**Proteome of a second sorafenib-resistant Staphylococcus aureus NCTC 8325 isolate versus wild type**

Resistance to sorafenib, an anticancer kinase inhibitor with activity against Staphylococcus aureus, was selected by repeated passage of strain NCTC 8325 in sub-inhibitory drug. This isolate comes from the second of three independent selections. It was grown alongside the wild-type parent in B medium with DMSO vehicle, and whole-cell proteomes were compared without labels.

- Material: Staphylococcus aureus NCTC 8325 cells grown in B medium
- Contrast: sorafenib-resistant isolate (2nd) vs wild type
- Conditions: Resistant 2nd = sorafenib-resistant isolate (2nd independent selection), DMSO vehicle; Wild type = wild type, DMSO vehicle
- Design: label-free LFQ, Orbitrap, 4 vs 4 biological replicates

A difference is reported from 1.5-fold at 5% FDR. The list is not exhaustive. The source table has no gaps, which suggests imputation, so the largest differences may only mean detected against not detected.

Of 1574 proteins tested, 30 were higher and 18 lower in “Resistant 2nd” than in “Wild type”.

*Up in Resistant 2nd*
Gene	Protein name	Fold	q
ilvC	Ketol-acid reductoisomerase (NADP(+))	7.7x	0.05
SAOUHSC_02129	Staphostatin A domain-containing protein	3.4x	0.03
SAOUHSC_00115	non-specific protein-tyrosine kinase	2.9x	0.02
SAOUHSC_00264	Type VII secretion system extracellular protein C	2.8x	0.03
SAOUHSC_00945	Magnesium transporter MgtE	2.7x	0.01
metE	5-methyltetrahydropteroyltriglutamate--homocysteine methyltransferase	2.6x	0.02
SAOUHSC_00141	Na+-translocating membrane potential-generating system MpsC domain-containing protein	2.6x	0.03
SAOUHSC_02387	NAD(P)-binding domain-containing protein	2.3x	0.005
SAOUHSC_02832	ABC transporter domain-containing protein	2.2x	0.05
SAOUHSC_02443	Alkaline shock response membrane anchor protein AmaP	2.2x	0.03
SAOUHSC_00946	RCK C-terminal domain-containing protein	2.2x	0.03
SAOUHSC_01399	Uncharacterized hydrolase SAOUHSC_01399	2.1x	0.006
dapB	4-hydroxy-tetrahydrodipicolinate reductase	2x	0.02
dapA	4-hydroxy-tetrahydrodipicolinate synthase	2x	0.02
SAOUHSC_02363	Putative aldehyde dehydrogenase	1.9x	0.005
SAOUHSC_02298	RNA polymerase sigma factor	1.9x	0.02
asp23	Alkaline shock protein 23	1.8x	0.04
SAOUHSC_01711	Carboxyltransferase domain-containing protein	1.7x	0.02
gpmA	2,3-bisphosphoglycerate-dependent phosphoglycerate mutase	1.7x	0.02
rsbW	Serine-protein kinase RsbW	1.7x	0.005
SAOUHSC_02383	EVE domain-containing protein	1.7x	0.01
SAOUHSC_02406	YbbR-like domain-containing protein	1.7x	0.02
SAOUHSC_02372	DUF2750 domain-containing protein	1.6x	0.01
rsbV	Anti-sigma-B factor antagonist	1.6x	0.005
SAOUHSC_00634	ABC transporter, substrate-binding protein, putative	1.6x	0.006
SAOUHSC_00667	Putative hemin import ATP-binding protein HrtA	1.6x	0.02
glyA	Serine hydroxymethyltransferase	1.6x	0.03
glmM	Phosphoglucosamine mutase	1.6x	0.02
crtN	4,4'-diapophytoene desaturase (4,4'-diaponeurosporene-forming)	1.6x	0.02
luxS	S-ribosylhomocysteine lyase	1.5x	0.03

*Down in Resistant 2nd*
Gene	Name	Fold	q
mprF	Phosphatidylglycerol lysyltransferase	14x	0.0003
emp	Extracellular matrix protein-binding protein emp	9x	0.01
SAOUHSC_01450	Amino acid permease	7.5x	0.03
sbi	Immunoglobulin-binding protein Sbi	3.7x	0.03
ssaA2	Staphylococcal secretory antigen ssaA2	2.9x	0.004
sdrD	Serine-aspartate repeat-containing protein D	2.7x	0.02
ssaA	Staphylococcal secretory antigen SsaA	2.6x	0.03
clfB	Clumping factor B	2.4x	0.02
SAOUHSC_02258	Nitroreductase domain-containing protein	2.3x	0.02
sle1	N-acetylmuramoyl-L-alanine amidase sle1	2.2x	0.04
SAOUHSC_02979	N-acetylmuramoyl-L-alanine amidase domain-containing protein SAOUHSC_02979	1.9x	0.006
SAOUHSC_00410	CobW C-terminal domain-containing protein	1.8x	0.02
SAOUHSC_02978	Phage infection protein, putative	1.8x	0.009
SAOUHSC_01895		1.8x	0.04
psuG	Pseudouridine-5'-phosphate glycosidase	1.6x	0.005
SAOUHSC_02690	ZinT domain-containing protein	1.5x	0.03
SAOUHSC_02630	p-hydroxybenzoic acid efflux pump subunit AaeA-like beta-barrel domain-containing protein	1.5x	0.03
SAOUHSC_00291	PfkB family carbohydrate kinase family, putative	1.5x	0.03

The lysyl-phosphatidylglycerol synthase MprF is much lower. Adhesins and secreted antigens are also lower, including Emp, SdrD, ClfB, Sbi and SsaA. Ketol-acid reductoisomerase (IlvC) of branched-chain amino acid synthesis stands out among the increases, together with MgtE and alkaline shock proteins. Because the isolate may carry more than one mutation, some changes may be unrelated to resistance.